**Bacteroides thetaiotaomicron rplF (Large ribosomal subunit protein uL6)**

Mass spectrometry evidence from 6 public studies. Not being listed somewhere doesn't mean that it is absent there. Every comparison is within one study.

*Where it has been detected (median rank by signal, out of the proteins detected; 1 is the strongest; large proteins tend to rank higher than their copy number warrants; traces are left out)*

- cultured cells (Bacteroides thetaiotaomicron with Agathobacter rectalis)  no. 37 of 2000 (1 study)
- cultured cells  no. 100 of 1900 (4 studies, 35 to 290)

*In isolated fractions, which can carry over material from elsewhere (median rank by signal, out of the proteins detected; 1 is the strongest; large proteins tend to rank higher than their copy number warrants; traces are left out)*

- cultured cells, membranes  no. 26 of 3200 (1 study)

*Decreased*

- outer membrane vesicles from cultures of Bacteroides thetaiotaomicron VPI-5482; glucose-6-phosphate dehydrogenase (BT1221) deletion vs wild type: 3x (n=5)